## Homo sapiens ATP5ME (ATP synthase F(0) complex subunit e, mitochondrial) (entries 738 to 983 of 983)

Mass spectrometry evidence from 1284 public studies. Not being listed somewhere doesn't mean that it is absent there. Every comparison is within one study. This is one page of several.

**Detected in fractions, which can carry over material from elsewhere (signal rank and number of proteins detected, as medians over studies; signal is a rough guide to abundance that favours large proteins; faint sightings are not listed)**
- MDA-MB-231 cells, membranes	no. 40 of 4300 (1 study)
- K562 cells, mitochondria insoluble fraction	no. 35 of 2700 (1 study)
- HEK293T cells, mitochondria	no. 41 of 2800 (3 studies, 38 to 180)
- U2OS cells, mitochondria-enriched membranes	no. 57 of 3900 (1 study)
- substantia nigra, neuromelanin granules	no. 39 of 1800 (1 study)
- activated naive B cells, membranes	no. 17 of 290 (1 study)
- fibroblasts, mitochondria-enriched membranes	no. 63 of 3100 (1 study)
- SK-N-AS cells, plasma membrane	no. 79 of 4400 (1 study)
- Kelly cells, plasma membrane	no. 72 of 3400 (1 study)
- P493-6 cells, membranes	no. 84 of 2700 (1 study)
- U2OS cells, mitochondrial membranes	no. 98 of 3600 (1 study)
- umbilical vein endothelial cells, mitochondria	no. 88 of 2900 (1 study)
- substantia nigra, synaptosomes	no. 54 of 1100 (1 study)
- IMR-90 cells, soluble fraction	no. 140 of 7100 (1 study)
- SK-N-BE(2)-C cells, plasma membrane	no. 130 of 4900 (1 study)
- SH-SY5Y cells, plasma membrane	no. 140 of 4600 (1 study)
- K562 cells, mitochondria soluble fraction	no. 110 of 2200 (1 study)
- iPSC-derived motor neurons, synaptosomes	no. 130 of 3300 (1 study)
- IMR-5 cells, plasma membrane	no. 180 of 4500 (1 study)
- angular gyrus, sarkosyl-insoluble fraction	no. 240 of 7500 (1 study)
- neuroblastoma xenograft, plasma membrane	no. 240 of 4300 (1 study)
- kidney tubulointerstitium, cellular fraction	no. 180 of 2000 (1 study)
- MCF7 cells, membrane and organelle fraction	no. 170 of 1800 (1 study)
- HCT116 cells, mitochondria	no. 180 of 1900 (2 studies, 72 to 280)
- brain, extracellular matrix	no. 150 of 1200 (1 study)
- skeletal muscle, mitochondria-enriched fraction	no. 150 of 1100 (1 study)
- SHEP21N cells, membranes	no. 280 of 3200 (1 study)
- retina, RIPA buffer extract	no. 360 of 4600 (1 study)
- glomerulus, cellular fraction	no. 260 of 2300 (1 study)
- trophectoderm stem cells, nanovesicles	no. 270 of 2100 (1 study)
- fetal cortex cerebroids, soluble ECM fraction	no. 320 of 2800 (1 study)
- HEK293T cells, gel filtration complex fractions	no. 240 of 1500 (1 study)
- glioblastoma cells, mitochondria-associated membranes	no. 530 of 7500 (1 study)
- NCCIT cells, membranes	no. 370 of 3400 (1 study)
- NLF cells, plasma membrane	no. 420 of 4300 (1 study)
- iPSC-derived cardiac fibroblast matrix, decellularized extracellular matrix	no. 490 of 5700 (1 study)
- apoptotic bodies, extracellular vesicles	no. 310 of 2200 (1 study)
- HEK293T cells, mitoribosomes	no. 160 of 580 (1 study)
- umbilical vein endothelial cells, mitochondria (Homo sapiens with Acinetobacter baumannii)	no. 350 of 2600 (1 study)
- IMR-90 cells, insoluble fraction	no. 600 of 7300 (1 study)
- 16HBE14o- cells, microvesicles	no. 450 of 3800 (1 study)
- liver, RIPA-soluble fraction	no. 350 of 2200 (1 study)
- HEK293 cells, mitochondria	no. 420 of 3100 (6 studies, 11 to 570)
- NB-EBC1 cells, plasma membrane	no. 520 of 5000 (1 study)
- spinal cord, synaptoneurosomes	no. 560 of 5500 (1 study)
- NGP cells, plasma membrane	no. 560 of 5500 (1 study)
- MDA-MB-231 cells, nucleus	no. 550 of 4600 (1 study)
- SH-SY5Y cells, extracellular neuromelanin-like granules	no. 350 of 1900 (1 study)
- metastatic melanoma tissue, extracellular vesicles	no. 640 of 6000 (1 study)
- K562 cells, mitochondria	no. 460 of 3100 (1 study)
- pancreatic cancer cell lines, nucleus	no. 450 of 2800 (1 study)
- stomach, ultrafiltrate below 10 kDa	no. 370 of 1700 (1 study)
- BLaER1 cells, chromatin	no. 630 of 4800 (1 study)
- lung adenocarcinoma cell lines, membranes	no. 430 of 2200 (1 study)
- myeloma plasma cells, cell surface	no. 430 of 2000 (1 study)
- HEK293 cells, soluble fraction	no. 650 of 4300 (1 study)
- NCI-H358 tumoroids, extracellular matrix extract	no. 500 of 2500 (1 study)
- cerebral cortex, synaptoneurosomes	no. 730 of 5400 (1 study)
- brain microvessels, microvessels	no. 410 of 1600 (1 study)
- pancreatic cancer cell lines, cell surface	no. 620 of 3600 (1 study)
- HCT116 cells, membranes	no. 590 of 3100 (2 studies, 510 to 670)
- AMO-1 cells, cell surface	no. 620 of 3300 (1 study)
- hippocampus, RIPA buffer extract	no. 700 of 4200 (1 study)
- angular gyrus, Sarkosyl-soluble fraction	no. 700 of 4000 (1 study)
- liver, low-speed pellet	no. 680 of 3600 (1 study)
- brain white matter, myelin	no. 760 of 4600 (1 study)
- rhabdomyosarcoma cells, membranes	no. 760 of 4500 (1 study)
- engineered vascular tissue, soluble extract	no. 1100 of 8100 (1 study)
- liver, microsomes	no. 750 of 3800 (1 study)
- MIA PaCa-2 cells, membranes	no. 600 of 2300 (1 study)
- MRC-5 cells, membranes	no. 740 of 2800 (1 study)
- HEK293 cells, exported nanoparticle-condensate complexes	no. 750 of 2500 (1 study)
- cerebral cortex, microvessels	no. 1200 of 6100 (1 study)
- myoblasts, membranes	no. 870 of 3000 (1 study)
- retina, lysis buffer extract	no. 1100 of 4400 (1 study)
- KE-37 cells, centrosomes	no. 900 of 3000 (1 study)
- HCT116 cells, nucleus	no. 1000 of 3500 (1 study)
- retinal pigment epithelium, mitochondria-enriched fraction	no. 1100 of 4100 (1 study)
- NBL-S cells, plasma membrane	no. 1300 of 4800 (1 study)
- LAPC-4 cells, extracellular vesicles	no. 1400 of 5600 (1 study)
- engineered vascular tissue, ECM-enriched extract (guanidine)	no. 2300 of 7800 (1 study)

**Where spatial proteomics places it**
- mitochondrion	Flp-In 293 cells, MRC-5 cells, fibroblasts, HFFF2 cells, U2OS cells, HEK293 cells, THP-1 cells, iNeurons, iPSC-CMs, CFBE41o- cells, A549 cells

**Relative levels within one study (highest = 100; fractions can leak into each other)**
- hepatocytes 100, Kupffer cells 35, liver sinusoidal endothelial cells 16, hepatic stellate cells 13
- HL-60 cells 100, ME-1 cells 73, SD-1 cells 65, MM1 cells 59, down to UT-7 cells 23
- KYSE-270 cells 100, TT cells 97, SU.86.86 cells 43, COR-L24 cells 35
- Caco-2 cells membranes 100, SK-BR-3 cells membranes 63, PNT2 cells membranes 36
- fractions of trophectoderm stem cells: nanovesicles 100, whole 8
- skull 100, vertebra 92, pelvis 45
- adipocytes 100, white adipose tissue 72, stromal vascular fraction 43
- HepG2 cells 100, Huh7 cells 86, HuH-1 cells 72, HLE cells 65, down to PH5CH hepatocytes 40
- NCI-H2030 cells 100, K562 cells 98, A431 cells 91, MCF7 cells 90, down to LPS141 cells 47
- MIA PaCa-2 cells 100, SW1990 cells 54, AsPC-1 cells 45, HPAC cells 35, down to Panc 10.05 cells 31
- HepG2 cells 100, Huh7 cells 86, HuH-1 cells 72, HLE cells 66, down to PH5CM-LTb1 cells 25
- astrocytes 100, GIN8 cells 73, GIN28 cells 59, GIN31 cells 46
- astrocytes membranes 100, GIN28 cells membranes 76, GIN8 cells membranes 75, GIN31 cells membranes 46
- OVSAHO cells 100, A2780 cells 64, SK-OV-3 cells 62, IGROV1 cells 53, down to ES-2 cells 35
- MCF10A cells 100, BT-549 cells 29, MDA-MB-231 cells 28

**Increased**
- human A375 melanoma cells; gemcitabine (20 nM, 24 h) vs untreated: 2× (n=3)
- human A375 melanoma cells; vemurafenib (24 h) vs untreated: 1.9× (n=3)
- human A549 lung adenocarcinoma cells pre-treated with interferon alpha; RTCB knockout vs non-targeting control, both pre-treated with interferon alpha: 1.9× (n=4)
- human A549-ACE2 cells; DZNep vs vehicle, SARS-CoV infected: 1.6× (n=4)
- human A673 Ewing sarcoma cells; 3D culture vs 2D adherent culture, control shGFP cells: 1.4× (n=3)
- primary human brain astrocytes cultured from healthy cortical tissue; SARS-CoV-2 infection vs mock: 1.4× (n=3)
- primary human brain astrocytes cultured from healthy cortical tissue; HIV-1 and SARS-CoV-2 co-infection vs mock: 1.4× (n=3)
- human bone marrow-derived mesenchymal stromal cells expanded in culture; adipogenic differentiation (14 days) vs undifferentiated: 2.4× (n=5)
- 10-week cortical organoids differentiated from human induced pluripotent stem cells vs human induced pluripotent stem cells (UCLiOO017-A-1 line); cortical organoids (IDMA medium) vs undifferentiated iPSCs: 1.8× (n=3)
- 10-week cortical organoids differentiated from human induced pluripotent stem cells vs human induced pluripotent stem cells (UCLiOO017-A-1 line); cortical organoids (BrainPhys medium) vs undifferentiated iPSCs: 2.7× (n=3)
- adipocytes differentiated in culture from stromal vascular fraction cells of human subcutaneous adipose tissue; rosiglitazone vs solvent control: 3.4× (n=7)
- human HEK293 cells; FLAG-UPF3A overexpression vs wild type: quantified only in UPF3A overexpression (n=4)
- human HEK293 cells; MFN2-FLAG re-expression vs MFN2 knockout: 1.9× (n=5)
- human HEK293T cells; CerS6-Flag transfection vs empty vector: 1.9× (n=4)
- human HMC3 microglial cells; narciclasine (24 h) vs DMSO: 1.7× (n=3)
- human HMC3 microglial cells; Torin2 (24 h) vs DMSO: 1.8× (n=3)
- human HT-1080 fibrosarcoma cells; RSL3 vs vehicle (DMSO): 1.3× (n=3)
- human Huh7 hepatoma cells; MERS-CoV infection (24 h) vs mock: 1.3× (n=3)
- human IMR-32 neuroblastoma cells stably transduced with shRNA lentivirus; PHLDA1 silencing vs control shRNA: 1.6× (n=5)
- proliferative early-passage human IMR90 lung fibroblasts; Inflachromene (5 days) vs untreated: 1.9× (n=3)
- human iPSC-derived NGN2-induced glutamatergic neurons; differentiation time point 10 vs time point 1: 2.9× (n=2)
- day-12 induced neurons derived from human H9 embryonic stem cells; Torin vs untreated, in quintuple ER-phagy receptor knockout: 1.4× (n=3)
- human iPSC-derived NGN2-induced glial-free excitatory neurons (igNeurons) differentiated from iPSCs; 9 days of differentiation vs undifferentiated iPSCs: 2.3× (n=3)
- human iPSC-derived NGN2-induced glial-free excitatory neurons (igNeurons) differentiated from iPSCs; day 21 vs day 15 of differentiation: 1.6× (n=3)
- human iPSC-derived NGN2-induced glial-free excitatory neurons (igNeurons) differentiated from iPSCs; day 40 neurons vs undifferentiated iPSCs: 3.3× (n=3)
- human iPSC-derived cells carrying doxycycline-inducible NGN2, cultured feeder-free; day 7 of neuronal induction vs undifferentiated iPSCs: 1.9× (n=3)
- human iPSC-derived cells carrying doxycycline-inducible NGN2, cultured feeder-free; day 14 of neuronal induction vs undifferentiated iPSCs: 2.2× (n=3)
- human induced pluripotent stem cells 201B7 vs human dermal fibroblasts HDF1388 in culture; iPSC 201B7 vs parental dermal fibroblasts: 1.5× (n=3)
- human KOLF2.1J iPSCs differentiated into neurons in culture; day 7 of neuronal differentiation vs undifferentiated iPSCs: 4.5× (n=5)
- human KOLF2.1J iPSCs differentiated into neurons in culture; day 10 of neuronal differentiation vs undifferentiated iPSCs: 4.3× (n=5)
- human KOLF2.1J iPSCs differentiated into neurons in culture; day 14 of neuronal differentiation vs undifferentiated iPSCs: 5.8× (n=5)
- human KOLF2.1J iPSCs differentiated into neurons in culture; day 21 of neuronal differentiation vs undifferentiated iPSCs: 4.9× (n=5)
- human KOLF2.1J iPSCs differentiated into neurons in culture; day 28 of neuronal differentiation vs undifferentiated iPSCs: 3.8× (n=5)
- human NGN3-inducible iPSC-derived neurons (NGN3m line) differentiated in culture; day 5 vs day 0 of doxycycline-induced NGN3 differentiation: 2.1× (n=3)
- human NGN3-inducible iPSC-derived neurons (NGN3m line) differentiated in culture; day 5 vs day 3 of doxycycline-induced NGN3 differentiation: 1.6× (n=3)
- human Ff-I01 iPSCs differentiated into hepatocyte-like cells in 2D culture; day 7 of differentiation vs day 0 iPSCs: 2× (n=3)
- human Ff-I01 iPSCs differentiated into hepatocyte-like cells in 2D culture; day 9 of differentiation vs day 0 iPSCs: 1.8× (n=3)
- human Ff-I01 iPSCs differentiated into hepatocyte-like cells in 2D culture; day 11 of differentiation vs day 0 iPSCs: 1.8× (n=3)
- human Ff-I01 iPSCs differentiated into hepatocyte-like cells in 2D culture; day 13 of differentiation vs day 0 iPSCs: 2.2× (n=3); this study has 2 more such comparisons
- human JMSU1 bladder cancer cells; erdafitinib-resistant vs parental: 1.7× (n=3)
- human K562 cells with SNORD98 gene inactivated; PMA vs untreated, in SNORD98-inactivated cells: 1.6× (n=4)
- immortalized human KM155C25 skeletal muscle satellite cells; differentiation day 2 (48 h) vs proliferating myoblasts (day -1): 1.3× (n=3)
- immortalized human KM155C25 skeletal muscle satellite cells; differentiation day 3 (72 h) vs proliferating myoblasts (day -1): 1.4× (n=3)
- immortalized human KM155C25 skeletal muscle satellite cells; differentiation day 4 (96 h) vs proliferating myoblasts (day -1): 1.4× (n=3)
- left ventricular myocardial tissue of human adults; aortic valve stenosis vs mitral valve regurgitation: 1.7× (n=17)
- human MCF7 breast cancer cells; tamoxifen-resistant (TAMR) vs parental, both serum-starved and unstimulated: 1.9× (n=3)
- human MDA-MB-231 breast cancer cells; palbociclib (7 days) vs DMSO, serum-free medium for the last 24 h: 1.3× (n=3)
- human MDA-MB-231 breast cancer cells; WEHI-092 (6 h) vs DMSO: 1.6× (n=5)
- WHO grade I meningioma tumour tissue from patients; formalin-fixed paraffin-embedded vs fresh frozen preservation: 3.4× (n=8)
- human PANC-1 pancreatic cancer cells; RMC-7977 (168 h) vs DMSO: 1.5× (n=3)
- human pancreatic ductal adenocarcinoma cells; sotorasib (5 days) vs DMSO: 1.8× (n=3)
- human PaTu-8988T pancreatic cancer cells; 5 uM brequinar (24 h) vs DMSO: 1.4× (n=3)
- human ReNcell neural stem cells differentiated into neurons; day 18 vs day 0 of neuronal induction, 2D culture: 1.5× (n=2)
- human ReNcell neural stem cells differentiated into neurons; day 3 vs day 0 of neuronal induction, 3D culture: 1.3× (n=2)
- human ReNcell neural stem cells differentiated into neurons; day 8 vs day 0 of neuronal induction, 3D culture: 1.5× (n=2)
- human SH-SY5Y neuroblastoma cells; differentiation for 10 days vs undifferentiated, wild type: 1.5× (n=3)
- vastus lateralis skeletal muscle of adult men; long-term endurance training vs untrained, in men: 1.5× (n=9)
- vastus lateralis skeletal muscle of adult women; long-term endurance training vs untrained, in women: 1.5× (n=8)
- human SKOV3-IP1 ovarian cancer cells; 500 nM decitabine vs untreated: 1.6× (n=3)
- PMA-differentiated human THP-1 macrophages vs human THP-1 cells; PMA-differentiated M0 macrophages vs undifferentiated THP-1 monocytes: 2.2× (n=3)
- human UM-Chor1 chordoma cells expressing Cas9; TBXT-inhibiting DARPin D4 vs control DARPin E3_5, both with non-targeting sgRNA: 1.6× (n=3)
- human UM-Chor1 chordoma cells expressing Cas9; TBXT-inhibiting DARPin D4 vs control DARPin E3_5, both with IGFBP3 knockout: 1.5× (n=3)
- tissue-engineered human veins; reconditioning with whole blood vs decellularized: 2.6× (n=15)
- human WaGa Merkel cell carcinoma cells; TA shRNA knockdown vs no knockdown, both with doxycycline for 9 days: 1.7× (n=3)

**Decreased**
- human A549 cells with doxycycline-induced expression of a V5-tagged protein; interferon alpha (500 U/mL, 16 h) vs untreated, in eGFP-expressing cells: 2.4× (n=3)
- human stem cell-derived lung alveolar type II epithelial cells; nsp15 K290A EndoU mutant vs wild-type SARS-CoV-2 (72 h): 1.6× (n=3)
- human acute myeloid leukaemia cells; TGS1 knockdown vs control shRNA: 2.3× (n=3)
- primary B cells isolated from human peripheral blood and cultured; EBV infection (2 days) vs uninfected: 1.4× (n=3)
- human BT-549 breast cancer cells vs human MCF-10A breast epithelial cells; BT-549 triple-negative breast cancer cells vs non-tumorigenic MCF-10A cells: 3.2× (n=9)
- human Calu-3 cells; SARS-CoV-2 infection (24 h) vs mock: 1.3× (n=3)
- engineered cardiac microtissues from human embryonic stem cell-derived cardiomyocytes and fibroblasts; hESC-macrophage engraftment vs no macrophages, day 3: 1.6× (n=7)
- extracellular vesicles isolated from the interstitium of human colon tissue; colon tumour vs non-tumour mucosa: 2.2× (n=10)
- formalin-fixed paraffin-embedded tissue from colorectal cancer patients; primary colorectal cancer tumour vs normal colon tissue: 1.8× (n=16)
- human DLD-1 colorectal cancer cells; WEHI-092 (10 µM, 6 h) vs DMSO: 1.6× (n=5)
- human DLD-1 colorectal adenocarcinoma cells; WEHI-092 (6 h) vs DMSO: 1.6× (n=5)
- esophageal biopsies from humans; Barrett's esophagus vs normal esophagus: 3.6× (n=5)
- human HaCaT keratinocyte cell line; conditioned medium from UVA-irradiated NHEK vs from non-irradiated NHEK: 1.7× (n=7)
- culture medium of human HaCaT keratinocytes; IL-1β vs vehicle control: 2.5× (n=5)
- human HCT116 colorectal cancer cells; BRG1 knockout after 8 months vs early time point: 1.4× (n=2)
- left ventricular heart tissue of humans; Barth syndrome vs non-failing donors: 2.1× (n=13)
- human HEK293 cells; MFN2 knockout vs wild type: 1.9× (n=5)
- human HEK293 cells; ATP5F1B knockout vs wild type: 6.8× (n=3)
- human HEK cells with inducible His-tagged SPG7; doxycycline-induced SPG7 E409Q vs uninduced (DMSO): 1.6× (n=5)
- mitoplasts from human HEK293 cells; ATPAF1, ATPAF2 and FMC1 triple knockout vs wild type: 4.4× (n=2)
- human HEK293T cells; ATP5PD knockout vs wild type: 1.5× (n=3)
- immature hepatocytes (day 16 of differentiation) derived from human embryonic stem cells; HNF4A DNA-binding domain deletion vs wild type, at day 16: 1.9× (n=4)
- lysosomes isolated by Lyso-IP from human K562 CRISPRi cells (total lysosomal extract); MYLIP knockdown vs non-targeting control: 1.3× (n=3)
- human K562 cells stably transduced with a lentiviral vector; LIN28A overexpression vs empty vector: 1.3× (n=3)
- formalin-fixed paraffin-embedded liver tissue from patients with hepatocellular carcinoma; lymphocyte-rich hepatocellular carcinoma vs adjacent normal tissue: 2× (n=13)
- membrane proteins from human lung adenocarcinoma cell lines; CL1-5 cell line vs CL1-0 cell line: 2.3× (n=3)
- human macrophages cultured on type I collagen; M2a vs M1 polarization, both in 2D culture: 2.9× (n=2)
- human MCF10A cells; TGF-β1 (10 days) vs untreated: 1.3× (n=2)
- human MDA-MB-231 triple-negative breast cancer cells; TR-57 (150 nM, 48 h) vs DMSO vehicle: 2.9× (n=11)
- human MDA-MB-231 breast cancer cells vs human MCF-10A breast epithelial cells; MDA-MB-231 triple-negative breast cancer cells vs non-tumorigenic MCF-10A cells: 3.6× (n=9)
- human MDA-MB-435 cells; CPYPP (10 µM, 24 h) vs untreated: 1.7× (n=2)
- formalin-fixed paraffin-embedded pancreas tissue from people; pancreatic ductal adenocarcinoma vs normal: 4.6× (n=9)
- human PC3 prostate cancer cells vs human RWPE-1 benign prostate epithelial cells; PC3 prostate cancer cells vs benign RWPE-1 cells, both in MEM: 1.5× (n=3)
- full-thickness skin biopsies from leg wounds of healthy older adults; 7 days after wounding vs 1 day after wounding: 1.4× (n=14)
- sonicate fluid from arthroplasty components removed at revision surgery from people; periprosthetic joint infection vs non-infectious arthroplasty failure: 1.8× (n=24)
- human U251 glioblastoma cells under continuous temozolomide treatment; temozolomide for 6 days vs untreated: 2.4× (n=5)
- human U251 glioblastoma cells under continuous temozolomide treatment; temozolomide for 10 days vs untreated: 1.8× (n=5)

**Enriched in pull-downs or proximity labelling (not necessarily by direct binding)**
- anti-HA pull-downs from human A549 cells expressing HA-tagged viral proteins; HA-SARS-CoV ORF9b pull-down vs control pull-down: 2.2× (n=4)
- pull-downs with NeutrAvidin beads from lysates of human bone marrow stromal cells; 6psHA pull-down vs biotin alone: quantified only in 6psHA (n=5)
- pull-downs with NeutrAvidin beads from lysates of human bone marrow stromal cells; ppsHA pull-down vs biotin alone: quantified only in ppsHA (n=5)
- anti-FLAG pull-downs from human cultured cells; COX4-Flag pull-down vs COA7 knockout control: 2.9× (n=3)
- anti-FLAG pull-downs from human cultured cells; TMEM126A-Flag pull-down vs wild-type control, digitonin: 2.7× (n=3)
- anti-HA pull-downs from cultured human cells; NDUFAF5-HA pull-down vs mock: quantified only in NDUFAF5-HA (n=5)
- streptavidin pull-downs from human cultured cells expressing BirA*-Flag fusions; PHB2-BirA*-Flag pull-down vs BirA*-Flag alone: 3.7× (n=3)
- immunoprecipitates from DSP-crosslinked human HCT116 cells; anti-Protrudin immunoprecipitation vs no-antibody control: quantified only in Protrudin IP (n=3)
- immunoprecipitates from human HCT116 colon carcinoma cells; anti-p62 IP vs IgG IP, EGFP-overexpressing cells, DMSO: quantified only in EGFP DMSO p62 IP (n=4)
- GFP-Trap pull-downs from human HEK-293 T-REx Flp-In cells; GFP-METTL9 pull-down vs GFP alone: 7.1× (n=3)
- anti-Strep pull-downs from human HEK293 Flp-In T-REx cells inducibly expressing SH-tagged bait; SH-SZT2 pull-down (starved) vs SH-GFP pull-down: quantified only in SZT2 starved (n=6)
- anti-FLAG pull-downs from human HEK293 cells; COX4-FLAG pull-down vs untagged control: quantified only in COX4-FLAG WT (n=3)
- streptavidin pull-downs of biotin-labelled proteins from human HEK293 cells expressing mitochondrial matrix-targeted APEX2; MTS-APEX2 labelling pull-down vs negative control: quantified only in MTS-APEX2 (n=3)
- anti-Drp1 nanotrap and GFP-Trap pull-downs from soluble lysates of human HEK293 cells; Drp1 nanotrap D63 pull-down vs GFP-Trap control: 2× (n=3)
- anti-Drp1 nanotrap and GFP-Trap pull-downs from soluble lysates of human HEK293 cells; Drp1 nanotrap D7 pull-down vs GFP-Trap control: 2.5× (n=3)
- antibody-guided proximity-labeling pull-downs from human HEK293T cells; anti-SSBP1 antibody vs control IgG: 10× (n=3)
- antibody-guided proximity-labeling pull-downs from human HEK293T cells; anti-TOMM20 antibody vs control IgG: 5.2× (n=3)
- anti-GFP pull-downs from human HEK293T cells transiently expressing GFP-fusion proteins; GFP-TRIB2 pull-down vs GFP alone: 7.2× (n=3)
- GFP-Trap pull-downs from human HEK293T cells transiently expressing split-Venus constructs; ARL6IP1 homodimer (V1-ARL6IP1/V2-ARL6IP1) pull-down vs Venus control: 2.1× (n=3)
- GFP-Trap pull-downs from human HEK293T cells transiently expressing split-Venus constructs; ARL6IP1-FAM134B heterodimer (V1-ARL6IP1/V2-FAM134B) pull-down vs Venus control: 2.4× (n=3)
- Strep-Tactin XT pull-downs from human HEK293T cell lysate; E6AP-Ub conjugate pull-down vs ubiquitin bait pull-down: quantified only in E6AP-Ub bait (n=3)
- anti-FLAG pull-downs from human Huh7 cells; ATG7(2) pull-down vs empty vector pull-down: 2.3× (n=3)
- anti-HSP27 immunoprecipitations from human LNCaP prostate cancer cells; HSP27 immunoprecipitation vs beads-only control: 2.6× (n=3)
- anti-EVI1 immunoprecipitates from nuclear lysates of human MUTZ3 cells vs IgG control immunoprecipitates from nuclear lysates of human MUTZ3 cells; EVI1 IP vs IgG IP, in 4x PLASS control cells: quantified only in EVI1 IP PLASS (n=3)
- anti-EVI1 immunoprecipitates from nuclear lysates of human MUTZ3 cells vs IgG control immunoprecipitates from nuclear lysates of human MUTZ3 cells; EVI1 IP vs IgG IP, in 4x PLDLS cells: quantified only in EVI1 IP PLDLS (n=3)
- anti-GFP pull-downs from human U2OS cells; GFP-VPS4a pull-down vs GFP control pull-down: quantified only in VPS4a bait (n=3)

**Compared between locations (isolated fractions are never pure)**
- Homo sapiens; primary adipocytes vs stromal vascular fraction: 2.3× higher (n=7)
- extracellular vesicles isolated by density gradient from postmortem brain tissue of individuals with Alzheimer's disease; density fraction 4 (endo-lysosomal-enriched EVs) vs fraction 1 (plasma membrane-enriched EVs): 3.8× higher (n=8)
- extracellular vesicles isolated by density gradient from postmortem brain tissue of individuals with Alzheimer's disease; density fraction 7 (mitochondria-enriched EVs) vs fraction 4 (endo-lysosomal-enriched EVs): 13× higher (n=8)
- extracellular vesicles isolated by density gradient from postmortem brain tissue of individuals with Alzheimer's disease; density fraction 8 vs fraction 1: 74× higher (n=5)
- Homo sapiens CD4+ T cells; membrane/organelle fraction vs cytosol, resting cells: 4.4× higher (n=3)
- Homo sapiens cultured cells; nucleus vs cytoplasm in mock-infected cells: 16× lower (n=4)
- Homo sapiens; cultured fibroblasts vs cultured keratinocytes: 1.7× lower (n=5)
- Homo sapiens; hepatic stellate cells vs hepatocytes: 5.2× lower (n=3)
- Homo sapiens; HepG2 cells vs PH5CH hepatocytes: 2.2× higher (n=3)
- Homo sapiens; hiPS cells vs HEK293 cells, both carrying inducible KRAB-dCas9: 1.9× higher (n=3)
- Homo sapiens; KURAMOCHI vs OVSAHO cells: 2.1× lower (n=6)
- Homo sapiens; liver sinusoidal endothelial cells vs hepatocytes: 6.3× lower (n=3)
- human neural stem cells; nucleus vs whole cell input: 1.8× lower (n=4)
- Homo sapiens; hSYN1::dTomato+ neurons vs SOX2::EGFP+ progenitors at day 40: 1.5× higher (n=3)
- Homo sapiens; hSYN1::dTomato+ neurons vs SOX2::EGFP+ progenitors at day 60: 1.3× higher (n=3)
- Homo sapiens; hSYN1::dTomato+ neurons vs SOX2::EGFP+ progenitors at day 90: 1.5× higher (n=3)
- Homo sapiens skeletal muscle; type II vs type I fibers, before training: 1.6× lower (n=12)
- Homo sapiens; skull vs pelvis: 2.2× higher (n=15)
- Homo sapiens; type 2 vs type 1 fibres, before training: 2.2× lower (n=4)
- Homo sapiens; whole adipose tissue vs stromal vascular fraction: 1.7× higher (n=7)

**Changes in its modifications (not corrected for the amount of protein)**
- K34 acetylation (P56385): human HAP1 cells; HDAC3 knockout with catalytically inactive HDAC3 vs wild type: 1.7× lower (n=3)
- K55 acetylation (P56385): human HAP1 cells; HDAC3 knockout with catalytically inactive HDAC3 vs wild type: 1.7× lower (n=3)